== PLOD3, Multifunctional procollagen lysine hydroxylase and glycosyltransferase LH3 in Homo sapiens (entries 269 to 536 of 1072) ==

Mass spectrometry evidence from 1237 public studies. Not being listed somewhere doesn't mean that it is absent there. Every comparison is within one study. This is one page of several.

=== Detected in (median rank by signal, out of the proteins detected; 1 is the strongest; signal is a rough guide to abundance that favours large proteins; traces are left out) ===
- hTERT RPE-1 cells  #1400 of 7100 (3 studies, 850 to 1400)
- acute myeloid leukemia cells  #1100 of 4300 (1 study)
- bronchoalveolar lavage fluid  #1100 of 4600 (1 study)
- urothelial cells (Homo sapiens with BK polyomavirus)  #1400 of 7500 (1 study)
- HT-1080 cells  #1100 of 5000 (5 studies, 440 to 1700)
- keratinocytes  #1000 of 4200 (5 studies, 700 to 1700)
- myotubes  #820 of 2500 (3 studies, 570 to 1100)
- pancreatic stellate cells  #850 of 2800 (2 studies, 780 to 920)
- H441 cells  #1400 of 7600 (3 studies, 1400 to 1700)
- lung microvascular endothelial cells  #1100 of 4600 (1 study)
- NCI-H838 cells  #920 of 3100 (1 study)
- Merkel cell carcinoma xenograft tumor (Homo sapiens with Mus musculus)  #1700 of 11000 (1 study)
- RCC4 cells  #1300 of 6300 (1 study)
- pancreatic stroma  #740 of 2000 (1 study)
- MEG-01 cells  #1400 of 7300 (2 studies, 1100 to 1700)
- Burkitt lymphoma tumor  #1100 of 4900 (1 study)
- iPSC-derived midbrain progenitor cells  #1300 of 6700 (1 study)
- pancreatic cancer cells  #1300 of 6300 (3 studies, 500 to 2100)
- HL-60 cells  #1200 of 5500 (4 studies, 660 to 2000)
- HaCaT cells (Homo sapiens with Human alphaherpesvirus 1)  #1300 of 5800 (1 study)
- CHLA-266 cells  #870 of 2700 (1 study)
- HK-2 cells  #1100 of 4600 (2 studies, 730 to 1500)
- rectal cancer  #1100 of 4000 (1 study)
- HBEC3-KT cells  #1100 of 4600 (1 study)
- cultured breast cell line  #1400 of 6900 (1 study)
- AGS cells  #1200 of 5300 (3 studies, 1100 to 1600)
- A431 cells  #1500 of 7900 (3 studies, 420 to 1500)
- SK-N-BE(2) cells  #1400 of 6600 (2 studies, 1300 to 1400)
- BJ fibroblasts  #850 of 2500 (1 study)
- patient-derived glioblastoma cells  #1100 of 4100 (1 study)
- bronchial epithelial cells (Homo sapiens with Severe acute respiratory syndrome-related coronavirus)  #1300 of 5400 (1 study)
- enteroids  #1400 of 6300 (1 study)
- gastric cancer cell lines  #1500 of 7500 (1 study)
- HPAF-II cells  #890 of 2700 (3 studies, 760 to 1300)
- U2OS cells  #1200 of 5200 (18 studies, middle half 650 to 1600)
- MCF-7 cells  #1200 of 4700 (27 studies, middle half 980 to 1800)
- MNT-1 cells  #1300 of 5800 (2 studies, 1000 to 1600)
- iPSC-derived skeletal muscle cells  #590 of 1200 (1 study)
- PC-3 cells  #1400 of 6400 (9 studies, middle half 690 to 1500)
- ovarian carcinoma  #1100 of 4400 (1 study)
- K029A cells  #1400 of 6600 (1 study)
- OPM-2 cells  #1600 of 8100 (1 study)
- prostate cancer cells  #1500 of 7100 (3 studies, 810 to 1700)
- HGEK-16 gingival keratinocytes (Homo sapiens with Aggregatibacter actinomycetemcomitans)  #1000 of 3300 (1 study)
- LX-2 cells  #1500 of 7300 (2 studies, 1200 to 1700)
- MCF10A cells  #1200 of 4500 (10 studies, middle half 890 to 1200)
- BT-20 cells  #1400 of 6000 (2 studies, 910 to 1800)
- AML blasts  #1300 of 5800 (2 studies, 660 to 2000)
- iPSC-derived microglia  #1400 of 6500 (3 studies, 1200 to 3500)
- KM12C cells  #1400 of 6800 (1 study)
- HFE145 cells  #860 of 2400 (1 study)
- HaCaT cells  #1300 of 5800 (5 studies, 990 to 1700)
- HCA2 fibroblasts  #790 of 2000 (1 study)
- KGN cells  #1100 of 4100 (3 studies, 610 to 1800)
- SK-N-BE(2)-C cells  #1200 of 4700 (1 study)
- bone marrow mesenchymal progenitor cells  #1100 of 3500 (1 study)
- colorectal adenoma  #1300 of 5200 (2 studies, 1200 to 1400)
- MDA-MB-231 cells  #1200 of 4200 (39 studies, middle half 680 to 1600)
- pancreatic tumor  #1300 of 5100 (4 studies, 1000 to 1600)
- AC16 cells (Homo sapiens with Severe acute respiratory syndrome coronavirus 2)  #1200 of 4400 (1 study)
- synovial fibroblasts  #1400 of 6000 (1 study)
- pancreatic neuroendocrine neoplasm  #1500 of 7000 (1 study)
- JJN-3 cells  #1700 of 8400 (1 study)
- HFF cells infected with parasites (Toxoplasma gondii with Homo sapiens)  #1200 of 4000 (1 study)
- SW620 cells  #1500 of 6700 (4 studies, 1100 to 2000)
- COR-L24 cells  #1700 of 8500 (1 study)
- glioma stem cells  #1600 of 7000 (3 studies, 1200 to 1800)
- gingival epithelial cells  #630 of 1100 (1 study)
- CuFi-5 cells  #1100 of 3700 (1 study)
- HGEK-16 gingival keratinocytes (Homo sapiens with Aggregatibacter aphrophilus with Aggregatibacter actinomycetemcomitans)  #1100 of 3300 (1 study)
- OMM2.5 cells  #1100 of 3400 (1 study)
- colorectal cancer organoids  #1500 of 6300 (2 studies, 980 to 2000)
- metastatic pancreatic ductal adenocarcinoma tumor  #1600 of 7000 (1 study)
- semen  #670 of 1300 (2 studies, 310 to 1000)
- AsPC-1 cells  #1200 of 4000 (3 studies, 710 to 1700)
- RPTEC/TERT1 cells  #1100 of 3300 (2 studies, 1000 to 1100)
- epithelium overlying fibroblastic foci  #950 of 2500 (1 study)
- pancreatic cancer cell lines  #1100 of 3500 (1 study)
- HK-2 cells (Homo sapiens with Severe acute respiratory syndrome coronavirus 2)  #1300 of 4300 (1 study)
- A2780 cells  #1600 of 7300 (3 studies, 1300 to 2500)
- WM-266-4 cells  #960 of 2500 (1 study)
- BEAS-2B cells  #1400 of 5200 (2 studies, 1000 to 1800)
- HGEK-16 gingival keratinocytes (Homo sapiens with Aggregatibacter aphrophilus)  #1100 of 3300 (1 study)
- iPSC-derived podocytes  #1100 of 3400 (1 study)
- EBC-1 cells  #1400 of 5000 (2 studies, 1200 to 1500)
- SNU-387 cells  #1600 of 6300 (2 studies, 1000 to 2100)
- GP2d cells  #1500 of 6200 (1 study)
- oral squamous cell carcinoma tissue  #810 of 1700 (1 study)
- skull  #1300 of 4200 (2 studies, 920 to 1600)
- K562 cells  #1500 of 6000 (22 studies, middle half 1300 to 2100)
- pancreatic ductal adenocarcinoma xenograft (Homo sapiens with Mus musculus)  #1000 of 2800 (1 study)
- HGEK-16 gingival keratinocytes  #1100 of 3100 (1 study)
- articular chondrocytes  #1700 of 7200 (1 study)
- colon organoids  #1500 of 5400 (2 studies, 1200 to 1800)
- ovarian tumor  #1700 of 7300 (3 studies, 1500 to 1800)
- MKN45 cells  #980 of 2400 (1 study)
- neural stem cells  #1800 of 8400 (2 studies, 1300 to 2400)
- cerebrospinal fluid  #710 of 1200 (7 studies, 410 to 960)
- MDA-MB-468 cells  #1500 of 5600 (5 studies, 1100 to 2300)
- mammary epithelial and breast cancer cell lines  #1300 of 4300 (1 study)
- hCMEC/D3 cells  #1500 of 5500 (2 studies, 1400 to 1600)
- THP-1 cells (Homo sapiens with Mycobacterium marinum)  #1100 of 3100 (1 study)
- HepAD38 cells  #1300 of 4400 (1 study)
- HAP1 cells  #1700 of 7000 (12 studies, middle half 1400 to 2000)
- ReN-derived astrocytes  #970 of 2300 (1 study)
- SK-N-BE(2) cells (Homo sapiens with Human alphaherpesvirus 3)  #1500 of 5600 (1 study)
- LPS141 cells  #1600 of 6600 (1 study)
- pancreatic duct-like organoids  #1500 of 5200 (2 studies, 1300 to 1600)
- Panc-1 cells  #1600 of 6200 (6 studies, 570 to 2300)
- sonicate fluid  #1100 of 2700 (1 study)
- lung tumor  #1400 of 4700 (5 studies, 910 to 3000)
- carotid atherosclerotic plaque  #1400 of 4400 (1 study)
- A549 cells (Homo sapiens with Severe acute respiratory syndrome coronavirus 2)  #1400 of 4500 (3 studies, 1200 to 2100)
- DU145 cells  #1600 of 6200 (2 studies, 1600 to 1700)
- peripheral blood AML blasts  #1500 of 5500 (1 study)
- occipital artery  #1300 of 4200 (1 study)
- embryoid bodies  #1800 of 7200 (1 study)
- intestinal epithelial cell monolayers  #1500 of 5500 (1 study)
- 293T cells (Homo sapiens with Severe acute respiratory syndrome coronavirus 2)  #1800 of 7600 (1 study)
- Caki-1 cells  #1100 of 2800 (2 studies, 510 to 1700)
- trophoblast stem cells  #1500 of 5200 (2 studies, 1100 to 1900)
- ME-1 cells  #1600 of 5800 (1 study)
- SK-HEP-1 cells  #1300 of 3600 (1 study)
- melanoma tumor  #1100 of 2700 (1 study)
- Ishikawa cells  #1500 of 5400 (2 studies, 1200 to 1900)
- neuroblastoma cells  #1300 of 3800 (1 study)
- podocytes  #1100 of 2700 (2 studies)
- craniopharyngioma  #1300 of 3600 (1 study)
- MDA-MB-231-LM2 cells  #1600 of 5600 (1 study)
- decidua  #920 of 1900 (1 study)
- LM2 cells  #1800 of 7400 (1 study)
- JHOC-5 cells  #1700 of 6900 (2 studies, 1200 to 2300)
- NB4 cells  #1500 of 4900 (2 studies, 1400 to 1600)
- OCI-AML3 cells  #1400 of 4300 (3 studies, 1200 to 2100)
- patient-derived tumoroids  #1700 of 6600 (1 study)
- DLD-1 cells  #1400 of 4200 (8 studies, middle half 1200 to 1700)
- NCI-H929 cells  #2000 of 8500 (1 study)
- colorectal tumor  #1400 of 4000 (5 studies, 300 to 2900)
- NUGC-4 cells  #1000 of 2300 (1 study)
- RKO cells  #1600 of 5600 (8 studies, middle half 1300 to 1700)
- Ewing sarcoma xenograft tumors (Homo sapiens with Mus musculus)  #1600 of 5600 (1 study)
- pelvis  #1600 of 5400 (1 study)
- BPH1 cells  #870 of 1600 (1 study)
- skull bone marrow  #1400 of 4300 (1 study)
- IGROV1 cells  #1600 of 5200 (1 study)
- diffuse intrinsic pontine glioma cells  #1100 of 2600 (1 study)
- UM-UC-3 cells  #1400 of 4100 (2 studies, 550 to 2300)
- SW1990 cells  #1800 of 7000 (1 study)
- breast tumor  #1500 of 4400 (6 studies, 460 to 2400)
- thoracic aorta  #1800 of 6800 (1 study)
- TEX cells  #1800 of 6800 (1 study)
- A1847 cells  #1500 of 4400 (1 study)
- PL-21 cells  #1700 of 5700 (1 study)
- carotid artery  #1000 of 2200 (1 study)
- T47D cells  #1600 of 5200 (4 studies, 840 to 2900)
- breast cell lines  #1100 of 2300 (1 study)
- NLF cells  #1300 of 3600 (1 study)
- MCF7 and T47D cells  #1900 of 7400 (1 study)
- OE19 cells  #1300 of 3200 (1 study)
- RPE1 cells  #1400 of 3800 (4 studies, 1000 to 1600)
- intrahepatic cholangiocarcinoma cell lines  #1200 of 2700 (1 study)
- HCT-15 cells  #1700 of 5900 (2 studies, 540 to 2900)
- OVCAR-3 cells  #2100 of 8700 (2 studies, 2000 to 2200)
- MOLM-13 cells  #1700 of 5800 (3 studies, 1300 to 2000)
- SW480 and SW620 cells  #1400 of 3700 (1 study)
- D283 Med cells  #2200 of 9600 (1 study)
- A549 cells (Homo sapiens with Influenza A virus)  #1900 of 7100 (4 studies, 1600 to 2300)
- Capan-2 cells  #1400 of 3700 (2 studies, 1300 to 1500)
- brainstem organoids  #1300 of 3000 (1 study)
- monocytes (Homo sapiens with Zika virus)  #1200 of 2800 (1 study)
- A549 cells  #1800 of 6300 (27 studies, middle half 1600 to 2100)
- bone marrow plasma cells  #1800 of 5900 (1 study)
- differentiated neurons  #1300 of 3200 (1 study)
- OV231 cells  #2000 of 7200 (1 study)
- tumor  #1800 of 6200 (1 study)
- BeWo b30 cells  #1500 of 4000 (1 study)
- pancreatic tumor epithelium  #1300 of 3200 (1 study)
- adipocytes  #1400 of 3700 (2 studies, 580 to 2300)
- glioblastoma tumor  #1300 of 3100 (1 study)
- peripheral blood leukemia cells  #1800 of 5600 (3 studies, 1400 to 1800)
- fibroblastic foci  #1100 of 2000 (2 studies, 400 to 1700)
- cardiac microtissue  #1400 of 3300 (1 study)
- ML-2 cells  #1800 of 5800 (1 study)
- metastatic tumor  #1100 of 2100 (1 study)
- cerebral organoids  #1800 of 5400 (9 studies, middle half 1200 to 2200)
- BE(2)-C cells  #1800 of 5400 (2 studies, 1100 to 2400)
- induced pluripotent stem cells  #2100 of 7700 (14 studies, middle half 1900 to 2600)
- KM12 cells  #1800 of 5500 (2 studies, 1600 to 1900)
- jejunal mucosa  #1900 of 6400 (1 study)
- EGI-1 cells  #1800 of 5800 (1 study)
- LS174T cells  #1900 of 6000 (1 study)
- mature monocyte-derived dendritic cells  #1500 of 3800 (1 study)
- Caki-2 cells  #1400 of 3300 (1 study)
- SCC61 cells  #1400 of 3300 (1 study)
- retinal pigment epithelium  #2100 of 7100 (1 study)
- iPSC-derived cardiomyocytes  #1900 of 6100 (6 studies, 840 to 2700)
- mature monocyte-derived dendritic cells (Homo sapiens with human herpesvirus 2)  #1500 of 3800 (1 study)
- adrenal gland  #2100 of 6900 (2 studies, 1800 to 2400)
- SKM-1 cells  #1900 of 6000 (1 study)
- bronchial epithelial cells  #1700 of 4600 (2 studies, 1300 to 2100)
- oral squamous cell carcinoma  #1700 of 4600 (1 study)
- liver spheroids  #1900 of 5900 (1 study)
- organotypic epidermis  #2000 of 6700 (1 study)
- PeTa cells  #1500 of 3700 (1 study)
- ACH-3P cells  #1300 of 2600 (1 study)
- NCI-H660 cells  #2400 of 9500 (1 study)
- MV4-11 cells  #2000 of 6300 (6 studies, 1800 to 2900)
- C3A cells  #1500 of 3400 (1 study)
- iPSC-derived neural cells  #2300 of 8300 (1 study)
- LNCaP cells  #2000 of 6300 (5 studies, 1100 to 2700)
- NCI-H2030 cells  #1900 of 5600 (2 studies, 1200 to 2500)
- hESC-derived organoids  #2100 of 7200 (1 study)
- cancer cell lines  #2100 of 6900 (2 studies, 910 to 3300)
- NCM460 cells  #930 of 1300 (1 study)
- A549-hACE2 cells (Homo sapiens with Severe acute respiratory syndrome coronavirus 2)  #2100 of 6700 (1 study)
- vertebra  #1900 of 5700 (1 study)
- placenta  #1000 of 1600 (3 studies, 840 to 1400)
- endometrium  #1600 of 4000 (1 study)
- A549-hACE2 cells  #2100 of 6700 (1 study)
- colon cancer cells  #2000 of 6100 (1 study)
- HCT116 cells  #1900 of 5600 (30 studies, middle half 1600 to 2300)
- NIH:OVCAR-3 cells  #1800 of 4900 (1 study)
- intermediate monocytes  #1600 of 4100 (1 study)
- exocrine pancreas parenchyma  #1300 of 2500 (1 study)
- Hs 766T cells  #1300 of 2700 (1 study)
- H460 cells  #1800 of 4800 (2 studies)
- HEK293 Flp-In cells  #2400 of 8400 (1 study)
- Huh-7 Lunet cells  #1400 of 2700 (1 study)
- monocyte-derived mature dendritic cells (Homo sapiens with Human alphaherpesvirus 2)  #1600 of 3900 (1 study)
- HSC-6 cells  #1500 of 3200 (1 study)
- monocyte-derived mature dendritic cells  #1600 of 3900 (1 study)
- monocyte-derived mature dendritic cells (Homo sapiens with Human alphaherpesvirus 1)  #1600 of 3900 (1 study)
- Caco-2 cells  #1800 of 4900 (6 studies, 1000 to 2500)
- Huh1 cells  #2000 of 5900 (2 studies, 1100 to 3000)
- 293T cells  #1900 of 5400 (2 studies, 1700 to 2100)
- PC-3 and PC-3M cells  #1400 of 2600 (1 study)
- microglia  #2300 of 7200 (1 study)
- A673 cells  #2000 of 5900 (2 studies, 1700 to 2400)
- OCI-AML2 cells  #1900 of 5200 (2 studies, 1800 to 2000)
- brown adipocytes  #1500 of 3100 (1 study)
- cartilage chondrocytes  #1500 of 3100 (1 study)
- urothelial tumor cells  #1600 of 3700 (1 study)
- circulating osteoprogenitor cells  #1400 of 2900 (1 study)
- amniotic fluid cells  #1100 of 1800 (3 studies, 1100 to 1600)
- UMRC-2 cells  #1300 of 2400 (1 study)
- HMy2.C1R cells  #2400 of 7700 (1 study)
- subcutaneous adipose tissue  #1900 of 4800 (2 studies, 1400 to 2300)
- urothelial tumoroids  #1700 of 3800 (1 study)
- Kasumi-1 cells  #1800 of 4500 (3 studies, 1700 to 1900)
- synovial membrane  #2300 of 7000 (1 study)
- Caco-2 cells (Homo sapiens with Severe acute respiratory syndrome coronavirus 2)  #1900 of 5100 (4 studies, 820 to 2300)
- BT12 cells  #1300 of 2400 (1 study)
- breast  #2200 of 6600 (2 studies, 1200 to 3200)
- QBI-293 cells  #2300 of 7000 (1 study)
- CHP-212 cells  #1200 of 1900 (1 study)
- low-grade serous ovarian carcinoma cell lines  #2100 of 5500 (1 study)
- monocytes  #1500 of 2800 (3 studies, 1100 to 1900)
- iPSC-derived midbrain dopaminergic neurons  #2300 of 6800 (2 studies, 2000 to 2600)
- anus  #1400 of 2600 (1 study)
- H292 cells  #1200 of 1700 (1 study)
- OCI-AML5 cells  #2200 of 5900 (1 study)
- colon  #1900 of 4400 (6 studies, 780 to 2800)
- H1975 cells  #1600 of 3000 (1 study)
- colon goblet cells  #2300 of 6800 (1 study)
- liver  #2000 of 4800 (17 studies, middle half 1600 to 2500)
- stem cell-derived islets  #1900 of 4700 (1 study)
- VL-17A cells  #2200 of 6100 (1 study)
- paraganglioma  #1700 of 3500 (1 study)